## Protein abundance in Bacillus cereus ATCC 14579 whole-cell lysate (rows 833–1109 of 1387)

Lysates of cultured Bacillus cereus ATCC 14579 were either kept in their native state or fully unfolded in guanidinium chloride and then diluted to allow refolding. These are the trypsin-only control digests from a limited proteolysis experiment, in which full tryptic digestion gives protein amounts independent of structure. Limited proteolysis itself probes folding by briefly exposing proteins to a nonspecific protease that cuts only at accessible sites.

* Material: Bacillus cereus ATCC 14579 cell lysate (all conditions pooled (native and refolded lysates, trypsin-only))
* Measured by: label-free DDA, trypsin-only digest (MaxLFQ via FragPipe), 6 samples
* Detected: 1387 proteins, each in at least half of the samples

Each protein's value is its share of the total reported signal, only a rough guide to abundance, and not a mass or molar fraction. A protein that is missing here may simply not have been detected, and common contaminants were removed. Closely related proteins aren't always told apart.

gene	accession	protein_name	amount (ppm)
purQ	Q81IQ4	Phosphoribosylformylglycinamidine synthase subunit PurQ	63
BC_5325	Q814U4	Threonylcarbamoyl-AMP synthase	63
BC_4403	Q817X2	Single-stranded-DNA-specific exonuclease RecJ	63
aroE	Q818D0	Shikimate dehydrogenase (NADP(+))	62
rbsK	Q81HX0	Ribokinase	62
BC_2105	Q81E83	Lactoylglutathione lyase	62
BC_4481	Q817Q1	TPR repeat protein	62
BC_0077	Q81J77	Anthranilate synthase component II	62
engB	Q817Q5	Probable GTP-binding protein EngB	62
thiE	Q81IG8	Thiamine-phosphate synthase	62
BC_5241	Q815C3	IG hypothetical 16680	62
BC_1337	Q81G73	Transcriptional regulator, MarR family	61
ppaX	Q815I8	Pyrophosphatase PpaX	61
BC_0304	Q81IR8	FrnE protein	61
panC	Q81FN6	Pantothenate synthetase	61
parC	Q81AH2	DNA topoisomerase 4 subunit A	61
BC_2074	Q81EA9	Acetyltransferase	61
spo0A	P0A4I3	Stage 0 sporulation protein A	61
cinA	Q81A15	Putative competence-damage inducible protein	61
BC_5384	Q812I1	UPF0741 protein BC_5384	61
hisC1	Q81FQ1	Histidinol-phosphate aminotransferase 1	60
BC_5118	Q815M3	ABC transporter ATP-binding protein	60
BC_2389	Q81DH7	Tellurite resistance protein	60
BC_2896	Q81C83	Aminotransferase	59
BC_1247	Q81GF6	DUF3908 domain-containing protein	59
BC_5275	Q814Z2	UTP--glucose-1-phosphate uridylyltransferase	59
msrB	Q814J4	Multifunctional fusion protein	59
BC_3281	Q81B96	DUF3895 domain-containing protein	59
BC_5271	Q814Z6	UDP-N-acetylglucosamine 4-epimerase	59
BC_3787	Q81A08	Zinc protease	59
BC_3525	Q813A2	UPF0457 protein BC_3525	58
BC_5232	Q815D2	Phosphoglycerol transferase	58
BC_4270	Q818I3	serine-type D-Ala-D-Ala carboxypeptidase	58
BC_1531	Q813T0	Hypothetical Transcriptional Regulatory Protein	58
BC_5381	Q814P3	Ferrichrome transport ATP-binding protein fhuC	57
BC_3146	Q81BK9	Peptidoglycan N-acetylglucosamine deacetylase	57
BC_1672	Q81FC2	Metal-dependent hydrolase related to alanyl-tRNA synthetase	57
BC_4938	Q816C9	NADH dehydrogenase	57
purD	Q81IP8	Phosphoribosylamine--glycine ligase	56
BC_3322	Q81B66	DUF1292 domain-containing protein	56
aroA	Q81C45	3-phosphoshikimate 1-carboxyvinyltransferase	56
thiI	Q817B1	Probable tRNA sulfurtransferase	56
BC_5155	Q812J7	Gluconeogenesis factor	56
BC_0625	Q81I01	NorQ protein	56
BC_5317	Q814V1	UPF0340 protein BC_5317	56
BC_0267	Q81IT3	Transcription accessory protein (S1 RNA binding domain)	56
ileS2	Q81E30	Isoleucine--tRNA ligase 2	56
BC_1349	Q81G61	Acetyltransferase	56
BC_2210	Q81DY6	NAD(P)H nitroreductase	55
mecA1	Q81GK5	Adapter protein MecA 1	55
BC_4619	Q817D7	Uncharacterized protein	55
pth	Q81J96	Peptidyl-tRNA hydrolase	54
rnmV	Q81JA6	Ribonuclease M5	54
BC_1809	Q81EZ8	Non-hemolytic enterotoxin lytic component L2	54
BC_5380	Q814P4	Ferrichrome-binding protein	54
BC_4562	Q817I5	23S rRNA methyltransferase	54
minC	Q817T7	Probable septum site-determining protein MinC	54
BC_1653	Q81FD9	LysR family transcriptional regulator	54
rsmA	Q81JA5	Ribosomal RNA small subunit methyltransferase A	54
BC_5277	Q814Z0	non-specific protein-tyrosine kinase	53
BC_3070	Q81BS6	Signal peptidase I	53
BC_1638	Q81FF2	Flagellar hook-associated protein 2	53
mutS	Q81A25	DNA mismatch repair protein MutS	53
BC_2705	Q813J1	Hypothetical Cytosolic Protein	52
speA	Q819L4	Arginine decarboxylase	52
BC_4860	Q816H2	TIGR00266 family protein	52
BC_3844	Q819W1	UPF0122 protein BC_3844	52
BC_0954	Q81H69	TcdA-E operon negative regulator	51
BC_1582	Q81FK0	5'-3' exonuclease	51
BC_3601	Q81AG7	Two-component response regulator	51
BC_4706	Q816V9	NAD(FAD)-utilizing dehydrogenases	51
acpS	Q81IT7	Holo-[acyl-carrier-protein] synthase	51
BC_2193	Q81E03	serine-type D-Ala-D-Ala carboxypeptidase	51
thiC	Q815D5	Phosphomethylpyrimidine synthase	51
BC_1662	Q81FD0	Flagellar motor switch protein FliM	51
BC_4396	Q817X9	Molybdopterin biosynthesis MoeB protein	51
BC_3938	Q812V5	Hypothetical Cytosolic Protein	50
topB	Q81IH1	DNA topoisomerase 3	50
BC_1645	Q81FE5	Flagellar motor switch protein FliG	50
BC_4357	Q818B0	(R)-specific enoyl-CoA hydratase	50
BC_0596	Q81I26	Zinc-transporting ATPase	50
BC_2302	Q81DQ4	2,3-dihydro-2,3-dihydroxybenzoate dehydrogenase	50
BC_4519	Q812Q5	Hypothetical Cytosolic Protein	50
BC_2182	Q81E14	D,D-heptose 1,7-bisphosphate phosphatase	49
BC_2213	Q81DY3	Pyrazinamidase	49
BC_4323	Q818D8	ComE operon protein 2	49
BC_4492	Q817P5	Phosphoesterase	49
menD	Q816H7	2-succinyl-5-enolpyruvyl-6-hydroxy-3-cyclohexene-1-carboxylate synthase	49
BC_4487	Q817P7	DNA 3'-5' helicase	49
BC_1182	Q81GL3	Oligopeptide transport ATP-binding protein oppD	48
maf	Q817R9	dTTP/UTP pyrophosphatase	48
BC_0290	Q81IS7	ABC transporter ATP-binding protein uup	48
BC_2320	Q81DN6	DUF4937 domain-containing protein	48
BC_4328	Q818D3	bis(5'-nucleosyl)-tetraphosphatase (symmetrical)	48
BC_p0020	Q814D2	Uncharacterized protein	48
BC_4341	Q818C3	GTP pyrophosphokinase	47
BC_1316	Q81G92	PhaR protein	47
ldh1	Q81EP4	L-lactate dehydrogenase 1	47
BC_1302	Q81GA6	Transcriptional regulator, GntR family	47
BC_1572	Q81FL0	GTPases (Dynamin-related)	47
BC_4426	Q812R1	Hypothetical Cytosolic Protein	47
bioB	Q818X3	Biotin synthase	46
BC_1025	Q81H02	Glyoxalase family protein	45
pyrC	Q819S1	Dihydroorotase	45
BC_4747	Q816S1	SAM-dependent methyltransferase	45
BC_1183	Q81GL2	Oligopeptide transport ATP-binding protein oppF	45
BC_0112	Q81J57	23S rRNA methyltransferase	45
dnaX	Q81JC0	DNA polymerase III subunit gamma/tau	45
BC_4931	Q812L7	Hypothetical Cytosolic Protein	44
BC_3045	Q813F6	Hypothetical Membrane Spanning Protein	44
rsmG	Q814F8	Ribosomal RNA small subunit methyltransferase G	44
BC_4785	Q816N8	Phosphohydrolase (MutT/nudix family protein)	44
murB2	Q815R9	UDP-N-acetylenolpyruvoylglucosamine reductase 2	44
BC_1646	Q81FE4	Flagellar assembly protein FliH/Type III secretion system HrpE domain-containing protein	43
BC_3437	Q813B1	Hypothetical Cytosolic Protein	43
BC_1431	Q81FY1	Cell wall endopeptidase, family M23/M37	43
BC_1083	Q81GV2	Transcriptional regulator, LacI family	43
mecA2	Q81FS9	Adapter protein MecA 2	43
BC_1018	Q81H08	YhzD-like protein	42
BC_2405	Q81DG2	Resolvase/invertase-type recombinase catalytic domain-containing protein	42
queC	Q81G69	7-cyano-7-deazaguanine synthase	42
glsA1	Q81IB3	Glutaminase 1	42
BC_3606	Q81AG4	Esterase	41
BC_0589	Q81I33	Formate dehydrogenase alpha chain	41
BC_3871	Q819T4	Protein yicC	41
BC_4946	Q816C2	Knr4/Smi1-like domain-containing protein	40
xseB	Q818R7	Exodeoxyribonuclease 7 small subunit	40
BC_2871	Q81CA4	DegV family protein	40
murG1	Q812W5	UDP-N-acetylglucosamine--N-acetylmuramyl-(pentapeptide) pyrophosphoryl-undecaprenol N-acetylglucosamine transferase 1	40
BC_1461	Q81FV6	DNA integration/recombination/invertion protein	40
atpF	Q814V8	ATP synthase subunit b	40
lipL	Q814N9	Octanoyl-[GcvH]:protein N-octanoyltransferase	40
rnz	Q818V3	Ribonuclease Z	40
purE	Q81IQ9	N5-carboxyaminoimidazole ribonucleotide mutase	39
BC_2369	Q81DJ5	Acetyltransferase	39
BC_0807	Q81HJ9	PTS system, diacetylchitobiose-specific IIA component	39
BC_5481	Q814G1	Stage 0 sporulation protein J	39
rbsD	Q81HW9	D-ribose pyranase	39
BC_4041	Q819E4	DUF3909 domain-containing protein	38
BC_4856	Q816H6	isochorismate synthase	38
BC_1650	Q81FE2	Basal-body rod modification protein flgD	38
def1	Q819U0	Peptide deformylase 1	38
BC_0692	Q81HT9	Acetyltransferase	38
rho	Q814T8	Transcription termination factor Rho	38
BC_1594	Q81FI8	Isochorismatase	38
BC_4333	Q818C8	Lipase	38
BC_0413	Q81IH5	Exo-alpha-1,4-glucosidase	38
BC_4668	Q816Z1	Virulence factor mviM	37
BC_4611	Q817E4	Cytosolic protein containing multiple CBS domains	37
BC_4401	Q817X4	GTP pyrophosphokinase	37
proC	Q81C08	Pyrroline-5-carboxylate reductase	37
BC_0616	Q81I09	Iron(III) dicitrate-binding protein	37
BC_0114	Q81J56	RNA polymerase sigma-H factor	37
moaC	Q816U4	Cyclic pyranopterin monophosphate synthase	37
BC_3556	Q81AK7	3-oxoacyl-[acyl-carrier-protein] reductase	36
mfd	Q81J94	Transcription-repair-coupling factor	36
bshB1	Q81FP2	N-acetyl-alpha-D-glucosaminyl L-malate deacetylase 1	36
whiA	Q812J8	Probable cell division protein WhiA	36
BC_4356	Q818B1	Transcriptional regulator, MerR family	36
BC_2449	Q813K9	Lipase/Acylhydrolase with GDSL-like motif	36
BC_0805	Q81HK1	Outer surface protein	36
BC_2296	Q81DR0	Exonuclease SbcC	36
BC_2609	Q81CY0	Cytochrome P450	35
BC_0121	Q81J49	16S rRNA m(2)G 1207 methyltransferase	35
BC_0655	Q81HX5	Universal stress protein family	35
BC_4245	Q818K4	Group-specific protein	35
BC_1289	Q81GB8	Spermidine/putrescine-binding protein	35
BC_0426	Q81IG2	Hydroxymethylpyrimidine-binding protein	35
BC_0801	Q81HK5	Transcriptional regulator, LytR family	35
BC_3303	Q81B82	DUF3396 domain-containing protein	35
BC_5002	Q815X2	Acyl-CoA dehydrogenase	35
BC_0888	Q81HC7	Autolysin	34
BC_3535	Q81AM7	IG hypothetical 17116	34
BC_4294	Q818G4	CBS domain containing protein	34
purC	Q81IQ6	Phosphoribosylaminoimidazole-succinocarboxamide synthase	34
BC_2063	Q81EB9	Alanine racemase	34
BC_1847	Q81EW6	Transcriptional regulator, MerR family	34
BC_4960	Q816A8	Transcriptional regulator, DeoR family	34
BC_4051	Q819D4	Transcription antiterminator, BglG family	34
BC_4309	Q818F2	Ribosomal RNA small subunit methyltransferase E	33
yfkO	Q81FH1	Oxygen-insensitive NADPH nitroreductase	33
BC_1495	Q81FS4	Thioredoxin reductase	33
BC_4175	Q818S0	Cell adhesion protein (Contact hemolysin TlyA-related)	33
sodA2	Q814I6	Superoxide dismutase [Mn] 2	33
pyrF	Q819S6	Orotidine 5'-phosphate decarboxylase	33
BC_3103	Q7BYC6	Hemolysin BL lytic component L1	33
rbgA	Q819W8	Ribosome biogenesis GTPase A	32
ddlA	Q81D33	D-alanine--D-alanine ligase A	32
BC_5379	Q812I2	dGTP triphosphohydrolase	32
BC_0540	Q81I75	Mutator mutT protein (7,8-dihydro-8-oxoguanine-triphosphatase)	32
ispD	Q81J63	2-C-methyl-D-erythritol 4-phosphate cytidylyltransferase	32
nadK1	Q81GJ9	NAD kinase 1	32
BC_4958	Q816B0	NAD(P)H dehydrogenase, quinone	32
BC_5344	Q814S6	Acetyl-CoA acetyltransferase	32
BC_2303	Q81DQ3	isochorismate synthase	31
BC_1535	Q81FP1	Glycosyltransferase	31
BC_1439	Q81FX3	Two-component response regulator yvqC	31
BC_3980	Q819J6	N-acetyldiaminopimelate deacetylase	31
BC_5157	Q815J3	Mutator mutT protein (7,8-dihydro-8-oxoguanine-triphosphatase)	31
BC_4458	Q817S3	Type I restriction-modification system specificity subunit	31
dbpA	Q814I2	ATP-dependent RNA helicase DbpA	31
BC_0286	Q81IT1	tRNA threonylcarbamoyladenosine biosynthesis protein TsaE	31
BC_1988	Q81EI6	DUF3933 domain-containing protein	31
BC_0191	Q814B8	Hypothetical Membrane Spanning Protein	31
truA2	Q813Z9	tRNA pseudouridine synthase A 2	31
BC_3221	Q81BE4	Surface protein	31
BC_5358	Q814R4	Collagen adhesion protein	31
BC_0374	Q81IL2	Amidohydrolase amhX	31
BC_3192	Q81BG7	Protein ydhR	31
potA	Q81GC1	Spermidine/putrescine import ATP-binding protein PotA	31
spx1	Q81GK7	Global transcriptional regulator Spx 1	31
BC_4719	Q816U7	Molybdopterin (MPT) converting factor, subunit 2	30
BC_5457	Q814H7	CxxH/CxxC protein	30
pyrE	Q819S7	Orotate phosphoribosyltransferase	30
BC_1085	Q81GV0	Metal-dependent hydrolase	30
BC_5374	Q814P8	Glycerophosphoryl diester phosphodiesterase	30
BC_4367	Q818A2	Cysteine synthase	30
BC_5199	Q815G0	Xaa-Pro dipeptidase	30
recF	Q81JD2	DNA replication and repair protein RecF	30
BC_4009	Q819H2	Aminotransferase	30
BC_3782	Q81A13	Transcriptional regulator	30
BC_0083	Q81J71	tRNA-dihydrouridine synthase	30
rlmH	P59731	Ribosomal RNA large subunit methyltransferase H	30
uvrB	Q815I3	UvrABC system protein B	30
murQ	Q81HH1	N-acetylmuramic acid 6-phosphate etherase	30
hmp	Q81FW4	Flavohemoprotein	30
BC_0671	Q81HW0	Sphingomyelin phosphodiesterase	30
BC_0896	Q813X9	S-layer protein / Peptidoglycan endo-beta-N-acetylglucosaminidase	29
BC_3121	Q81BN1	5'-nucleotidase	29
gpmA	Q81DD2	2,3-bisphosphoglycerate-dependent phosphoglycerate mutase	29
BC_3874	Q819T3	Lysozyme inhibitor LprI N-terminal domain-containing protein	29
BC_4456	Q817S5	Type I restriction-modification system restriction subunit	29
BC_3076	Q81BS1	Acetyltransferase	29
BC_0815	Q81HJ2	ABC transporter ATP-binding protein	29
BC_5319	Q814U9	Protein tyrosine phosphatase	28
BC_5269	Q814Z8	Amylovoran biosynthesis AmsK	28
BC_0385	Q81IK1	Ferredoxin--NADP reductase	28
BC_4315	Q818E6	Heme chaperone HemW	28
BC_1647	Q81FE3	Flagellum-specific ATP synthase	28
BC_3983	Q819J3	CBS domain containing protein	28
BC_0287	Q81IT0	Glycoprotease protein family	28
BC_4721	Q816U5	Molybdopterin molybdenumtransferase	28
BC_2009	Q81EG8	DUF3979 domain-containing protein	27
BC_1859	Q81EV5	Phage protein	27
BC_2330	Q81DM7	Zn-dependent hydrolase	27
BC_0941	Q81H80	Cytosine-specific methyltransferase	27
BC_3990	Q819I8	2,4-dienoyl-CoA reductase (NADPH)	27
BC_3433	Q81AW8	Bacterial transcription activator effector binding domain-containing protein	27
BC_2841	Q81CD1	DUF2653 domain-containing protein	27
BC_0576	Q81I44	Methyl-accepting chemotaxis protein	27
BC_0609	Q81I16	Lactoylglutathione lyase	27
BC_1261	Q81GE4	ATP/GTP-binding protein	27
BC_3029	Q81BW3	WGR domain-containing protein	27
queE	Q81G67	7-carboxy-7-deazaguanine synthase	27
cca	Q81FP0	CCA-adding enzyme	27
BC_3921	Q819P6	Uncharacterized N-acetyltransferase BC_3921	26
BC_0666	Q81HW5	Immune inhibitor A	26
BC_4099	Q818Y7	Sulfurtransferase	26
BC_1359	Q81G51	Bacitracin transport ATP-binding protein bcrA	26
BC_4966	Q812L2	Hypothetical Cytosolic Protein	26
BC_1937	Q81EN1	Luciferase-like monooxygenase	26
dsdA	Q81F73	Probable D-serine dehydratase	26
metE	Q819H7	5-methyltetrahydropteroyltriglutamate--homocysteine methyltransferase	26
purM	Q81IQ1	Phosphoribosylformylglycinamidine cyclo-ligase	26
BC_5424	Q814K6	Methyl-accepting chemotaxis protein	26
ung	Q814M9	Uracil-DNA glycosylase	25
BC_3047	Q81BU7	Serine/threonine protein phosphatase	25
BC_5255	Q815B1	Periplasmic component of efflux system	25
mutM	Q817G5	Formamidopyrimidine-DNA glycosylase	25
BC_4831	Q816J8	ABC transporter ATP-binding protein	25
BC_0981	Q81H44	Dihydroxyacetone kinase	25
BC_1033	Q81GZ4	Glycerol uptake operon antiterminator regulatory protein	25
recD2	Q817Y5	ATP-dependent RecD-like DNA helicase	25
iolA	Q81DR5	Malonate-semialdehyde dehydrogenase	25
ydiU	Q813A5	Protein nucleotidyltransferase YdiU	25
BC_0499	Q81I96	Transcriptional regulator	25
BC_3460	Q81AU6	Short chain dehydrogenase	24